== BEST:CK01296 Signal sequence receptor subunit gamma, Drosophila melanogaster ==

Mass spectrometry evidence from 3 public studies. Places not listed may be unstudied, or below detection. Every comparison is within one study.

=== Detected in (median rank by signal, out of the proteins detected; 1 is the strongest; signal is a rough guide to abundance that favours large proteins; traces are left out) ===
* S2R+ cells | rank 1400 of 4200 (1 study)
* head | rank 2500 of 5300 (1 study)

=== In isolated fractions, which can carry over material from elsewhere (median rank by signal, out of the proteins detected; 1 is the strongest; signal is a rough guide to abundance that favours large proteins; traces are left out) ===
* L2-4 cells, soluble nuclear extract | rank 91 of 3800 (1 study)
* L2-4 cells, final pellet | rank 110 of 3300 (1 study)
* L2-4 cells, membranes | rank 120 of 3900 (1 study)
* L2-4 cells, chromatin | rank 130 of 3400 (1 study)
* L2-4 cells, cytoplasm | rank 500 of 3300 (1 study)